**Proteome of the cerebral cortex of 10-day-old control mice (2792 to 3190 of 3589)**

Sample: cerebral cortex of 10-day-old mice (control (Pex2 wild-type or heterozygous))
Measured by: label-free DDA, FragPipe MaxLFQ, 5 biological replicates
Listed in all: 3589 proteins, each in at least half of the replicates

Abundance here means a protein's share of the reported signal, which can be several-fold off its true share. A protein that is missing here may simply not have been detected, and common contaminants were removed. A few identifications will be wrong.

{"gene": "Gmppa", "abundance (ppm)": 26, "detected in": "5/5"}
{"gene": "Plxnb1", "abundance (ppm)": 26, "detected in": "5/5"}
{"gene": "Islr2", "abundance (ppm)": 26, "detected in": "5/5"}
{"gene": "Grip1", "abundance (ppm)": 26, "detected in": "5/5"}
{"gene": "Eif2b4", "abundance (ppm)": 26, "detected in": "5/5"}
{"gene": "Fgd4", "abundance (ppm)": 26, "detected in": "5/5"}
{"gene": "Serinc1", "abundance (ppm)": 26, "detected in": "4/5"}
{"gene": "Arl6", "abundance (ppm)": 26, "detected in": "5/5"}
{"gene": "Ech1", "abundance (ppm)": 26, "detected in": "5/5"}
{"gene": "Svop", "abundance (ppm)": 26, "detected in": "5/5"}
{"gene": "Smc1a", "abundance (ppm)": 26, "detected in": "5/5"}
{"gene": "Arhgap21", "abundance (ppm)": 26, "detected in": "5/5"}
{"gene": "Smndc1", "abundance (ppm)": 26, "detected in": "5/5"}
{"gene": "Ube2d1", "abundance (ppm)": 26, "detected in": "3/5"}
{"gene": "Tenm4", "abundance (ppm)": 26, "detected in": "5/5"}
{"gene": "Rasgrf2", "abundance (ppm)": 26, "detected in": "5/5"}
{"gene": "Kif5a", "abundance (ppm)": 26, "detected in": "5/5"}
{"gene": "Tdrkh", "abundance (ppm)": 26, "detected in": "5/5"}
{"gene": "Suox", "abundance (ppm)": 26, "detected in": "5/5"}
{"gene": "Mtfr1l", "abundance (ppm)": 26, "detected in": "5/5"}
{"gene": "Cdc23", "abundance (ppm)": 26, "detected in": "5/5"}
{"gene": "Dlgap2", "abundance (ppm)": 26, "detected in": "5/5"}
{"gene": "Nacad", "abundance (ppm)": 26, "detected in": "5/5"}
{"gene": "Hap1", "abundance (ppm)": 26, "detected in": "5/5"}
{"gene": "Sgpl1", "abundance (ppm)": 26, "detected in": "5/5"}
{"gene": "Vps33b", "abundance (ppm)": 26, "detected in": "5/5"}
{"gene": "Cdk17", "abundance (ppm)": 26, "detected in": "5/5"}
{"gene": "Zyg11b", "abundance (ppm)": 26, "detected in": "5/5"}
{"gene": "Trappc1", "abundance (ppm)": 26, "detected in": "5/5"}
{"gene": "Ptpn5", "abundance (ppm)": 26, "detected in": "5/5"}
{"gene": "Adnp", "abundance (ppm)": 26, "detected in": "5/5"}
{"gene": "Mta3", "abundance (ppm)": 26, "detected in": "5/5"}
{"gene": "Arid1a", "abundance (ppm)": 26, "detected in": "5/5"}
{"gene": "Rab3gap1", "abundance (ppm)": 26, "detected in": "5/5"}
{"gene": "Nid1", "abundance (ppm)": 26, "detected in": "5/5"}
{"gene": "Lhpp", "abundance (ppm)": 25, "detected in": "5/5"}
{"gene": "Dgkb", "abundance (ppm)": 25, "detected in": "5/5"}
{"gene": "Chmp2a", "abundance (ppm)": 25, "detected in": "5/5"}
{"gene": "Wnk2", "abundance (ppm)": 25, "detected in": "5/5"}
{"gene": "Katnal1", "abundance (ppm)": 25, "detected in": "5/5"}
{"gene": "Clns1a", "abundance (ppm)": 25, "detected in": "5/5"}
{"gene": "Mrtfb", "abundance (ppm)": 25, "detected in": "5/5"}
{"gene": "Mrps21", "abundance (ppm)": 25, "detected in": "4/5"}
{"gene": "Nudt5", "abundance (ppm)": 25, "detected in": "5/5"}
{"gene": "Tub", "abundance (ppm)": 25, "detected in": "5/5"}
{"gene": "Prrc2a", "abundance (ppm)": 25, "detected in": "5/5"}
{"gene": "Acsf3", "abundance (ppm)": 25, "detected in": "5/5"}
{"gene": "Sart1", "abundance (ppm)": 25, "detected in": "5/5"}
{"gene": "Ethe1", "abundance (ppm)": 25, "detected in": "3/5"}
{"gene": "Ppat", "abundance (ppm)": 25, "detected in": "5/5"}
{"gene": "Ctsz", "abundance (ppm)": 25, "detected in": "5/5"}
{"gene": "Pdlim5", "abundance (ppm)": 25, "detected in": "5/5"}
{"gene": "Mical3", "abundance (ppm)": 25, "detected in": "5/5"}
{"gene": "Cpsf7", "abundance (ppm)": 25, "detected in": "5/5"}
{"gene": "Wasl", "abundance (ppm)": 25, "detected in": "5/5"}
{"gene": "Prpf40a", "abundance (ppm)": 25, "detected in": "5/5"}
{"gene": "Myo1c", "abundance (ppm)": 25, "detected in": "5/5"}
{"gene": "Grm2", "abundance (ppm)": 25, "detected in": "5/5"}
{"gene": "Iqsec2", "abundance (ppm)": 25, "detected in": "5/5"}
{"gene": "Bcl2l1", "abundance (ppm)": 25, "detected in": "4/5"}
{"gene": "Asah1", "abundance (ppm)": 25, "detected in": "5/5"}
{"gene": "Ptprf", "abundance (ppm)": 25, "detected in": "5/5"}
{"gene": "Wrnip1", "abundance (ppm)": 25, "detected in": "5/5"}
{"gene": "Hspbp1", "abundance (ppm)": 25, "detected in": "5/5"}
{"gene": "Ranbp9", "abundance (ppm)": 25, "detected in": "5/5"}
{"gene": "Hmgcl", "abundance (ppm)": 25, "detected in": "4/5"}
{"gene": "Thtpa", "abundance (ppm)": 25, "detected in": "5/5"}
{"gene": "Hecw2", "abundance (ppm)": 25, "detected in": "5/5"}
{"gene": "Ppp2r2d", "abundance (ppm)": 25, "detected in": "5/5"}
{"gene": "Prkaa1", "abundance (ppm)": 24, "detected in": "5/5"}
{"gene": "Ero1a", "abundance (ppm)": 24, "detected in": "5/5"}
{"gene": "Slirp", "abundance (ppm)": 24, "detected in": "3/5"}
{"gene": "Pqbp1", "abundance (ppm)": 24, "detected in": "5/5"}
{"gene": "Lama4", "abundance (ppm)": 24, "detected in": "5/5"}
{"gene": "Chid1", "abundance (ppm)": 24, "detected in": "5/5"}
{"gene": "Get1", "abundance (ppm)": 24, "detected in": "4/5"}
{"gene": "Cygb", "abundance (ppm)": 24, "detected in": "5/5"}
{"gene": "Daam1", "abundance (ppm)": 24, "detected in": "5/5"}
{"gene": "Nadk2", "abundance (ppm)": 24, "detected in": "5/5"}
{"gene": "Cnot9", "abundance (ppm)": 24, "detected in": "5/5"}
{"gene": "Ubxn4", "abundance (ppm)": 24, "detected in": "3/5"}
{"gene": "Ppp1r11", "abundance (ppm)": 24, "detected in": "5/5"}
{"gene": "Pon2", "abundance (ppm)": 24, "detected in": "5/5"}
{"gene": "Cstf3", "abundance (ppm)": 24, "detected in": "5/5"}
{"gene": "Dgkd", "abundance (ppm)": 24, "detected in": "4/5"}
{"gene": "Mark4", "abundance (ppm)": 24, "detected in": "5/5"}
{"gene": "Plcl1", "abundance (ppm)": 24, "detected in": "4/5"}
{"gene": "Lamc1", "abundance (ppm)": 24, "detected in": "5/5"}
{"gene": "Fads1", "abundance (ppm)": 24, "detected in": "5/5"}
{"gene": "Gltp", "abundance (ppm)": 24, "detected in": "3/5"}
{"gene": "Mien1", "abundance (ppm)": 24, "detected in": "5/5"}
{"gene": "Gba1", "abundance (ppm)": 24, "detected in": "5/5"}
{"gene": "Abhd16a", "abundance (ppm)": 24, "detected in": "5/5"}
{"gene": "Acy1", "abundance (ppm)": 24, "detected in": "5/5"}
{"gene": "Ephx2", "abundance (ppm)": 24, "detected in": "5/5"}
{"gene": "Snx30", "abundance (ppm)": 24, "detected in": "5/5"}
{"gene": "Stard7", "abundance (ppm)": 24, "detected in": "5/5"}
{"gene": "Ahi1", "abundance (ppm)": 24, "detected in": "5/5"}
{"gene": "Acbd5", "abundance (ppm)": 24, "detected in": "5/5"}
{"gene": "Stambp", "abundance (ppm)": 24, "detected in": "5/5"}
{"gene": "Grk6", "abundance (ppm)": 24, "detected in": "5/5"}
{"gene": "Mrpl58", "abundance (ppm)": 24, "detected in": "5/5"}
{"gene": "Rab25", "abundance (ppm)": 24, "detected in": "3/5"}
{"gene": "Tbc1d10b", "abundance (ppm)": 24, "detected in": "5/5"}
{"gene": "Sh2b1", "abundance (ppm)": 24, "detected in": "5/5"}
{"gene": "Ggps1", "abundance (ppm)": 24, "detected in": "5/5"}
{"gene": "Arglu1", "abundance (ppm)": 24, "detected in": "4/5"}
{"gene": "Ubqln4", "abundance (ppm)": 24, "detected in": "5/5"}
{"gene": "Osgep", "abundance (ppm)": 24, "detected in": "4/5"}
{"gene": "Lyrm4", "abundance (ppm)": 24, "detected in": "5/5"}
{"gene": "Fntb", "abundance (ppm)": 24, "detected in": "5/5"}
{"gene": "Kng1", "abundance (ppm)": 24, "detected in": "5/5"}
{"gene": "Ttc5", "abundance (ppm)": 23, "detected in": "5/5"}
{"gene": "Ksr1", "abundance (ppm)": 23, "detected in": "5/5"}
{"gene": "Usp47", "abundance (ppm)": 23, "detected in": "5/5"}
{"gene": "Thsd7a", "abundance (ppm)": 23, "detected in": "5/5"}
{"gene": "Cacng8", "abundance (ppm)": 23, "detected in": "5/5"}
{"gene": "Rgs10", "abundance (ppm)": 23, "detected in": "5/5"}
{"gene": "Carmil2", "abundance (ppm)": 23, "detected in": "5/5"}
{"gene": "Ptcd3", "abundance (ppm)": 23, "detected in": "4/5"}
{"gene": "Kiaa1549", "abundance (ppm)": 23, "detected in": "5/5"}
{"gene": "Wdr6", "abundance (ppm)": 23, "detected in": "5/5"}
{"gene": "Hook1", "abundance (ppm)": 23, "detected in": "5/5"}
{"gene": "Sdcbp", "abundance (ppm)": 23, "detected in": "5/5"}
{"gene": "Apbb1", "abundance (ppm)": 23, "detected in": "4/5"}
{"gene": "Sec23ip", "abundance (ppm)": 23, "detected in": "5/5"}
{"gene": "Cdh8", "abundance (ppm)": 23, "detected in": "5/5"}
{"gene": "Sgsm1", "abundance (ppm)": 23, "detected in": "5/5"}
{"gene": "Mybbp1a", "abundance (ppm)": 23, "detected in": "5/5"}
{"gene": "Epb41", "abundance (ppm)": 23, "detected in": "5/5"}
{"gene": "Dock7", "abundance (ppm)": 23, "detected in": "5/5"}
{"gene": "Glyr1", "abundance (ppm)": 23, "detected in": "5/5"}
{"gene": "Katnb1", "abundance (ppm)": 23, "detected in": "5/5"}
{"gene": "Ccdc93", "abundance (ppm)": 23, "detected in": "5/5"}
{"gene": "Aspscr1", "abundance (ppm)": 23, "detected in": "4/5"}
{"gene": "Smc3", "abundance (ppm)": 23, "detected in": "5/5"}
{"gene": "Pcm1", "abundance (ppm)": 23, "detected in": "4/5"}
{"gene": "Galnt2", "abundance (ppm)": 23, "detected in": "5/5"}
{"gene": "Mrps2", "abundance (ppm)": 23, "detected in": "5/5"}
{"gene": "Mrpl15", "abundance (ppm)": 23, "detected in": "5/5"}
{"gene": "Usp4", "abundance (ppm)": 23, "detected in": "5/5"}
{"gene": "Trappc9", "abundance (ppm)": 23, "detected in": "5/5"}
{"gene": "Cpeb4", "abundance (ppm)": 23, "detected in": "5/5"}
{"gene": "Map4k5", "abundance (ppm)": 23, "detected in": "5/5"}
{"gene": "Ddx21", "abundance (ppm)": 23, "detected in": "5/5"}
{"gene": "Fn1", "abundance (ppm)": 23, "detected in": "5/5"}
{"gene": "Msra", "abundance (ppm)": 23, "detected in": "5/5"}
{"gene": "Pts", "abundance (ppm)": 23, "detected in": "5/5"}
{"gene": "Ufl1", "abundance (ppm)": 23, "detected in": "5/5"}
{"gene": "Ripor1", "abundance (ppm)": 23, "detected in": "5/5"}
{"gene": "Ptgfrn", "abundance (ppm)": 23, "detected in": "5/5"}
{"gene": "Gpx7", "abundance (ppm)": 23, "detected in": "4/5"}
{"gene": "Adgrb3", "abundance (ppm)": 23, "detected in": "5/5"}
{"gene": "S100a16", "abundance (ppm)": 23, "detected in": "5/5"}
{"gene": "Gfpt1", "abundance (ppm)": 23, "detected in": "5/5"}
{"gene": "Cdh10", "abundance (ppm)": 23, "detected in": "5/5"}
{"gene": "Rps6ka5", "abundance (ppm)": 23, "detected in": "5/5"}
{"gene": "Mvb12b", "abundance (ppm)": 23, "detected in": "5/5"}
{"gene": "Mon2", "abundance (ppm)": 23, "detected in": "5/5"}
{"gene": "Spin1", "abundance (ppm)": 23, "detected in": "5/5"}
{"gene": "Ncbp2", "abundance (ppm)": 23, "detected in": "5/5"}
{"gene": "Mycbp", "abundance (ppm)": 23, "detected in": "5/5"}
{"gene": "Cavin1", "abundance (ppm)": 22, "detected in": "5/5"}
{"gene": "Lrrfip2", "abundance (ppm)": 22, "detected in": "5/5"}
{"gene": "Wdr18", "abundance (ppm)": 22, "detected in": "5/5"}
{"gene": "Srsf4", "abundance (ppm)": 22, "detected in": "4/5"}
{"gene": "Herc4", "abundance (ppm)": 22, "detected in": "5/5"}
{"gene": "Shoc2", "abundance (ppm)": 22, "detected in": "4/5"}
{"gene": "Trip12", "abundance (ppm)": 22, "detected in": "5/5"}
{"gene": "Fibp", "abundance (ppm)": 22, "detected in": "4/5"}
{"gene": "Dhrs4", "abundance (ppm)": 22, "detected in": "5/5"}
{"gene": "Mrpl11", "abundance (ppm)": 22, "detected in": "5/5"}
{"gene": "Mrpl50", "abundance (ppm)": 22, "detected in": "5/5"}
{"gene": "Itga6", "abundance (ppm)": 22, "detected in": "5/5"}
{"gene": "Nudt16", "abundance (ppm)": 22, "detected in": "5/5"}
{"gene": "Adgrl2", "abundance (ppm)": 22, "detected in": "4/5"}
{"gene": "Cadps2", "abundance (ppm)": 22, "detected in": "4/5"}
{"gene": "Ces1c", "abundance (ppm)": 22, "detected in": "3/5"}
{"gene": "Mrpl39", "abundance (ppm)": 22, "detected in": "5/5"}
{"gene": "Zwint", "abundance (ppm)": 22, "detected in": "5/5"}
{"gene": "Ighg1", "abundance (ppm)": 22, "detected in": "3/5"}
{"gene": "Mrps7", "abundance (ppm)": 22, "detected in": "5/5"}
{"gene": "Wbp11", "abundance (ppm)": 22, "detected in": "5/5"}
{"gene": "Mrpl55", "abundance (ppm)": 22, "detected in": "5/5"}
{"gene": "Nrn1", "abundance (ppm)": 22, "detected in": "5/5"}
{"gene": "Numa1", "abundance (ppm)": 22, "detected in": "5/5"}
{"gene": "Tp53rkb", "abundance (ppm)": 22, "detected in": "4/5"}
{"gene": "Astn2", "abundance (ppm)": 22, "detected in": "5/5"}
{"gene": "Tbl2", "abundance (ppm)": 22, "detected in": "4/5"}
{"gene": "Znf512", "abundance (ppm)": 22, "detected in": "5/5"}
{"gene": "Pkp4", "abundance (ppm)": 22, "detected in": "5/5"}
{"gene": "Rcan1", "abundance (ppm)": 22, "detected in": "5/5"}
{"gene": "Mrpl4", "abundance (ppm)": 22, "detected in": "5/5"}
{"gene": "Anapc5", "abundance (ppm)": 22, "detected in": "5/5"}
{"gene": "Prrc1", "abundance (ppm)": 22, "detected in": "5/5"}
{"gene": "Abraxas2", "abundance (ppm)": 22, "detected in": "5/5"}
{"gene": "Gclc", "abundance (ppm)": 22, "detected in": "4/5"}
{"gene": "Dnajb5", "abundance (ppm)": 22, "detected in": "5/5"}
{"gene": "Uba6", "abundance (ppm)": 21, "detected in": "5/5"}
{"gene": "Stxbp5l", "abundance (ppm)": 21, "detected in": "5/5"}
{"gene": "Glb1", "abundance (ppm)": 21, "detected in": "5/5"}
{"gene": "Acbd6", "abundance (ppm)": 21, "detected in": "5/5"}
{"gene": "Ica1", "abundance (ppm)": 21, "detected in": "4/5"}
{"gene": "Ptk7", "abundance (ppm)": 21, "detected in": "5/5"}
{"gene": "Gga1", "abundance (ppm)": 21, "detected in": "5/5"}
{"gene": "Tcp11l1", "abundance (ppm)": 21, "detected in": "5/5"}
{"gene": "Trappc14", "abundance (ppm)": 21, "detected in": "5/5"}
{"gene": "Abcf2", "abundance (ppm)": 21, "detected in": "5/5"}
{"gene": "Otud6b", "abundance (ppm)": 21, "detected in": "3/5"}
{"gene": "Cntnap5a", "abundance (ppm)": 21, "detected in": "5/5"}
{"gene": "Efr3b", "abundance (ppm)": 21, "detected in": "5/5"}
{"gene": "Paox", "abundance (ppm)": 21, "detected in": "5/5"}
{"gene": "Traf3", "abundance (ppm)": 21, "detected in": "5/5"}
{"gene": "Mrpl14", "abundance (ppm)": 21, "detected in": "5/5"}
{"gene": "Nup210", "abundance (ppm)": 21, "detected in": "5/5"}
{"gene": "Ergic3", "abundance (ppm)": 21, "detected in": "5/5"}
{"gene": "Stmn4", "abundance (ppm)": 21, "detected in": "3/5"}
{"gene": "Cand2", "abundance (ppm)": 21, "detected in": "3/5"}
{"gene": "Pdk2", "abundance (ppm)": 21, "detected in": "5/5"}
{"gene": "Appl2", "abundance (ppm)": 21, "detected in": "5/5"}
{"gene": "Mrpl43", "abundance (ppm)": 21, "detected in": "4/5"}
{"gene": "Vwa5a", "abundance (ppm)": 21, "detected in": "5/5"}
{"gene": "Cnot3", "abundance (ppm)": 21, "detected in": "5/5"}
{"gene": "Vps35l", "abundance (ppm)": 21, "detected in": "5/5"}
{"gene": "Arpc1b", "abundance (ppm)": 21, "detected in": "5/5"}
{"gene": "Tbr1", "abundance (ppm)": 21, "detected in": "5/5"}
{"gene": "Echdc1", "abundance (ppm)": 21, "detected in": "5/5"}
{"gene": "Stx17", "abundance (ppm)": 21, "detected in": "5/5"}
{"gene": "Mia2", "abundance (ppm)": 21, "detected in": "5/5"}
{"gene": "Tbc1d13", "abundance (ppm)": 21, "detected in": "4/5"}
{"gene": "Rprd1a", "abundance (ppm)": 21, "detected in": "5/5"}
{"gene": "Bod1l", "abundance (ppm)": 21, "detected in": "4/5"}
{"gene": "Shisa7", "abundance (ppm)": 21, "detected in": "5/5"}
{"gene": "Mrps28", "abundance (ppm)": 21, "detected in": "4/5"}
{"gene": "Plgrkt", "abundance (ppm)": 21, "detected in": "5/5"}
{"gene": "Nelfb", "abundance (ppm)": 21, "detected in": "3/5"}
{"gene": "Cdkl5", "abundance (ppm)": 21, "detected in": "5/5"}
{"gene": "Nptx1", "abundance (ppm)": 21, "detected in": "4/5"}
{"gene": "Tcof1", "abundance (ppm)": 21, "detected in": "5/5"}
{"gene": "Rcc2", "abundance (ppm)": 21, "detected in": "5/5"}
{"gene": "Abl2", "abundance (ppm)": 21, "detected in": "5/5"}
{"gene": "Cert1", "abundance (ppm)": 21, "detected in": "5/5"}
{"gene": "Washc2", "abundance (ppm)": 21, "detected in": "5/5"}
{"gene": "Akt2", "abundance (ppm)": 21, "detected in": "5/5"}
{"gene": "Osbpl6", "abundance (ppm)": 21, "detected in": "5/5"}
{"gene": "Hint2", "abundance (ppm)": 21, "detected in": "3/5"}
{"gene": "Pcsk2", "abundance (ppm)": 21, "detected in": "5/5"}
{"gene": "Sec13", "abundance (ppm)": 21, "detected in": "3/5"}
{"gene": "Hsd17b8", "abundance (ppm)": 21, "detected in": "4/5"}
{"gene": "Lin7b", "abundance (ppm)": 20, "detected in": "5/5"}
{"gene": "Bnip1", "abundance (ppm)": 20, "detected in": "4/5"}
{"gene": "Gbe1", "abundance (ppm)": 20, "detected in": "5/5"}
{"gene": "Mrpl46", "abundance (ppm)": 20, "detected in": "5/5"}
{"gene": "Amer2", "abundance (ppm)": 20, "detected in": "5/5"}
{"gene": "Met", "abundance (ppm)": 20, "detected in": "4/5"}
{"gene": "Cntn4", "abundance (ppm)": 20, "detected in": "4/5"}
{"gene": "Cstf1", "abundance (ppm)": 20, "detected in": "5/5"}
{"gene": "Mrps27", "abundance (ppm)": 20, "detected in": "5/5"}
{"gene": "Mrpl45", "abundance (ppm)": 20, "detected in": "4/5"}
{"gene": "Aida", "abundance (ppm)": 20, "detected in": "5/5"}
{"gene": "Naa30", "abundance (ppm)": 20, "detected in": "5/5"}
{"gene": "Mrpl10", "abundance (ppm)": 20, "detected in": "4/5"}
{"gene": "Dlgap1", "abundance (ppm)": 20, "detected in": "5/5"}
{"gene": "Stau1", "abundance (ppm)": 20, "detected in": "5/5"}
{"gene": "Atrn", "abundance (ppm)": 20, "detected in": "3/5"}
{"gene": "Snx7", "abundance (ppm)": 20, "detected in": "5/5"}
{"gene": "Cttnbp2nl", "abundance (ppm)": 20, "detected in": "5/5"}
{"gene": "Son", "abundance (ppm)": 20, "detected in": "5/5"}
{"gene": "Rfk", "abundance (ppm)": 20, "detected in": "5/5"}
{"gene": "Mrpl21", "abundance (ppm)": 20, "detected in": "4/5"}
{"gene": "Aamdc", "abundance (ppm)": 20, "detected in": "4/5"}
{"gene": "Hspg2", "abundance (ppm)": 20, "detected in": "5/5"}
{"gene": "Gba2", "abundance (ppm)": 20, "detected in": "5/5"}
{"gene": "Pbx1", "abundance (ppm)": 20, "detected in": "4/5"}
{"gene": "Tle1", "abundance (ppm)": 20, "detected in": "5/5"}
{"gene": "Arhgap33", "abundance (ppm)": 20, "detected in": "4/5"}
{"gene": "Vps13c", "abundance (ppm)": 20, "detected in": "5/5"}
{"gene": "Ppp1r12b", "abundance (ppm)": 20, "detected in": "5/5"}
{"gene": "Uck1", "abundance (ppm)": 20, "detected in": "5/5"}
{"gene": "Rmdn1", "abundance (ppm)": 20, "detected in": "4/5"}
{"gene": "Fkbp15", "abundance (ppm)": 20, "detected in": "5/5"}
{"gene": "Gpaa1", "abundance (ppm)": 20, "detected in": "5/5"}
{"gene": "Pmvk", "abundance (ppm)": 20, "detected in": "5/5"}
{"gene": "Tbl1x", "abundance (ppm)": 20, "detected in": "5/5"}
{"gene": "Exoc6", "abundance (ppm)": 20, "detected in": "5/5"}
{"gene": "Fut8", "abundance (ppm)": 20, "detected in": "5/5"}
{"gene": "Mbd3", "abundance (ppm)": 20, "detected in": "5/5"}
{"gene": "Tle5", "abundance (ppm)": 20, "detected in": "4/5"}
{"gene": "Sec11c", "abundance (ppm)": 20, "detected in": "3/5"}
{"gene": "Scyl2", "abundance (ppm)": 20, "detected in": "5/5"}
{"gene": "Parva", "abundance (ppm)": 20, "detected in": "5/5"}
{"gene": "Sdf2", "abundance (ppm)": 20, "detected in": "5/5"}
{"gene": "Hdac4", "abundance (ppm)": 20, "detected in": "5/5"}
{"gene": "Gss", "abundance (ppm)": 20, "detected in": "5/5"}
{"gene": "Pde12", "abundance (ppm)": 20, "detected in": "5/5"}
{"gene": "Ephx1", "abundance (ppm)": 20, "detected in": "4/5"}
{"gene": "Gpcpd1", "abundance (ppm)": 20, "detected in": "3/5"}
{"gene": "Znf385a", "abundance (ppm)": 20, "detected in": "5/5"}
{"gene": "Pik3c3", "abundance (ppm)": 20, "detected in": "5/5"}
{"gene": "Naa20", "abundance (ppm)": 20, "detected in": "5/5"}
{"gene": "Larp6", "abundance (ppm)": 20, "detected in": "5/5"}
{"gene": "Lrsam1", "abundance (ppm)": 20, "detected in": "5/5"}
{"gene": "Csnk1g1", "abundance (ppm)": 20, "detected in": "4/5"}
{"gene": "Col4a2", "abundance (ppm)": 20, "detected in": "5/5"}
{"gene": "Actl6a", "abundance (ppm)": 20, "detected in": "5/5"}
{"gene": "Rbm17", "abundance (ppm)": 19, "detected in": "5/5"}
{"gene": "Ttc1", "abundance (ppm)": 19, "detected in": "5/5"}
{"gene": "Mfap1a", "abundance (ppm)": 19, "detected in": "5/5"}
{"gene": "Slc4a7", "abundance (ppm)": 19, "detected in": "5/5"}
{"gene": "Flad1", "abundance (ppm)": 19, "detected in": "5/5"}
{"gene": "Rftn2", "abundance (ppm)": 19, "detected in": "5/5"}
{"gene": "Vps13a", "abundance (ppm)": 19, "detected in": "4/5"}
{"gene": "Lactb", "abundance (ppm)": 19, "detected in": "3/5"}
{"gene": "Zdbf2", "abundance (ppm)": 19, "detected in": "4/5"}
{"gene": "Sco1", "abundance (ppm)": 19, "detected in": "5/5"}
{"gene": "Larp4b", "abundance (ppm)": 19, "detected in": "5/5"}
{"gene": "Ca8", "abundance (ppm)": 19, "detected in": "4/5"}
{"gene": "Slc9a1", "abundance (ppm)": 19, "detected in": "5/5"}
{"gene": "Igf2r", "abundance (ppm)": 19, "detected in": "5/5"}
{"gene": "Wdfy3", "abundance (ppm)": 19, "detected in": "5/5"}
{"gene": "Trappc10", "abundance (ppm)": 19, "detected in": "4/5"}
{"gene": "Rimbp2", "abundance (ppm)": 19, "detected in": "5/5"}
{"gene": "Lmbrd2", "abundance (ppm)": 19, "detected in": "5/5"}
{"gene": "Fbll1", "abundance (ppm)": 19, "detected in": "5/5"}
{"gene": "Spast", "abundance (ppm)": 19, "detected in": "5/5"}
{"gene": "Gigyf2", "abundance (ppm)": 19, "detected in": "5/5"}
{"gene": "Mlst8", "abundance (ppm)": 19, "detected in": "5/5"}
{"gene": "Trappc12", "abundance (ppm)": 19, "detected in": "5/5"}
{"gene": "Tenm1", "abundance (ppm)": 19, "detected in": "5/5"}
{"gene": "Magee1", "abundance (ppm)": 19, "detected in": "4/5"}
{"gene": "Rabgap1l", "abundance (ppm)": 19, "detected in": "5/5"}
{"gene": "Gprasp1", "abundance (ppm)": 19, "detected in": "5/5"}
{"gene": "Slc12a9", "abundance (ppm)": 19, "detected in": "3/5"}
{"gene": "Shisa6", "abundance (ppm)": 19, "detected in": "4/5"}
{"gene": "Tnpo1", "abundance (ppm)": 19, "detected in": "5/5"}
{"gene": "Crot", "abundance (ppm)": 19, "detected in": "4/5"}
{"gene": "Tmsb10", "abundance (ppm)": 19, "detected in": "5/5"}
{"gene": "Nova1", "abundance (ppm)": 19, "detected in": "5/5"}
{"gene": "Dmac2l", "abundance (ppm)": 19, "detected in": "5/5"}
{"gene": "Ago2", "abundance (ppm)": 19, "detected in": "5/5"}
{"gene": "Isca1", "abundance (ppm)": 19, "detected in": "5/5"}
{"gene": "Abcf3", "abundance (ppm)": 19, "detected in": "5/5"}
{"gene": "Ttc3", "abundance (ppm)": 19, "detected in": "5/5"}
{"gene": "Robo1", "abundance (ppm)": 19, "detected in": "5/5"}
{"gene": "Ik", "abundance (ppm)": 19, "detected in": "5/5"}
{"gene": "Ptdss2", "abundance (ppm)": 19, "detected in": "5/5"}
{"gene": "Rpap3", "abundance (ppm)": 19, "detected in": "5/5"}
{"gene": "Crtc1", "abundance (ppm)": 19, "detected in": "3/5"}
{"gene": "Kdm1a", "abundance (ppm)": 19, "detected in": "5/5"}
{"gene": "Nup107", "abundance (ppm)": 19, "detected in": "4/5"}
{"gene": "Htt", "abundance (ppm)": 19, "detected in": "5/5"}
{"gene": "Cacna1b", "abundance (ppm)": 19, "detected in": "5/5"}
{"gene": "Vwa8", "abundance (ppm)": 19, "detected in": "5/5"}
{"gene": "Dhx29", "abundance (ppm)": 19, "detected in": "5/5"}
{"gene": "Nek3", "abundance (ppm)": 19, "detected in": "4/5"}
{"gene": "Ndufaf4", "abundance (ppm)": 19, "detected in": "4/5"}
{"gene": "Rps6ka1", "abundance (ppm)": 19, "detected in": "5/5"}
{"gene": "Hspa14", "abundance (ppm)": 19, "detected in": "4/5"}
{"gene": "Rab12", "abundance (ppm)": 19, "detected in": "5/5"}
{"gene": "Nup54", "abundance (ppm)": 19, "detected in": "5/5"}
{"gene": "Nlgn4l", "abundance (ppm)": 18, "detected in": "5/5"}
{"gene": "Rprd1b", "abundance (ppm)": 18, "detected in": "4/5"}
{"gene": "Samhd1", "abundance (ppm)": 18, "detected in": "3/5"}
{"gene": "Nup98", "abundance (ppm)": 18, "detected in": "4/5"}
{"gene": "Fam91a1", "abundance (ppm)": 18, "detected in": "5/5"}
{"gene": "Tmub1", "abundance (ppm)": 18, "detected in": "5/5"}
{"gene": "Dlgap3", "abundance (ppm)": 18, "detected in": "5/5"}
{"gene": "Ube2q1", "abundance (ppm)": 18, "detected in": "4/5"}
{"gene": "Trim32", "abundance (ppm)": 18, "detected in": "5/5"}
{"gene": "Pja2", "abundance (ppm)": 18, "detected in": "5/5"}
{"gene": "Iqgap1", "abundance (ppm)": 18, "detected in": "5/5"}
{"gene": "Flii", "abundance (ppm)": 18, "detected in": "5/5"}
{"gene": "Ddrgk1", "abundance (ppm)": 18, "detected in": "4/5"}
{"gene": "Sorl1", "abundance (ppm)": 18, "detected in": "5/5"}
{"gene": "Prune2", "abundance (ppm)": 18, "detected in": "5/5"}
{"gene": "Shfl", "abundance (ppm)": 18, "detected in": "4/5"}
{"gene": "Mmaa", "abundance (ppm)": 18, "detected in": "5/5"}
{"gene": "Ssu72", "abundance (ppm)": 18, "detected in": "5/5"}
{"gene": "Jakmip1", "abundance (ppm)": 18, "detected in": "5/5"}
{"gene": "Tcf25", "abundance (ppm)": 18, "detected in": "5/5"}
{"gene": "Lrfn1", "abundance (ppm)": 18, "detected in": "5/5"}
{"gene": "Os9", "abundance (ppm)": 18, "detected in": "5/5"}
{"gene": "Cdc26", "abundance (ppm)": 18, "detected in": "4/5"}
{"gene": "Pacs2", "abundance (ppm)": 18, "detected in": "5/5"}
{"gene": "Arhgap5", "abundance (ppm)": 18, "detected in": "5/5"}
{"gene": "Wipi2", "abundance (ppm)": 18, "detected in": "3/5"}
{"gene": "Ppp1r8", "abundance (ppm)": 18, "detected in": "5/5"}
{"gene": "Slk", "abundance (ppm)": 18, "detected in": "5/5"}
{"gene": "Bcl11b", "abundance (ppm)": 18, "detected in": "5/5"}
{"gene": "Gatad2b", "abundance (ppm)": 18, "detected in": "5/5"}
{"gene": "Hsd17b11", "abundance (ppm)": 18, "detected in": "5/5"}
{"gene": "Fam20b", "abundance (ppm)": 18, "detected in": "5/5"}
{"gene": "Seh1l", "abundance (ppm)": 18, "detected in": "5/5"}
{"gene": "Mrps18b", "abundance (ppm)": 18, "detected in": "5/5"}
{"gene": "Ddc", "abundance (ppm)": 18, "detected in": "5/5"}
{"gene": "Fdxr", "abundance (ppm)": 18, "detected in": "4/5"}
{"gene": "Lcp1", "abundance (ppm)": 18, "detected in": "4/5"}
{"gene": "Apool", "abundance (ppm)": 18, "detected in": "5/5"}
{"gene": "Pigk", "abundance (ppm)": 18, "detected in": "4/5"}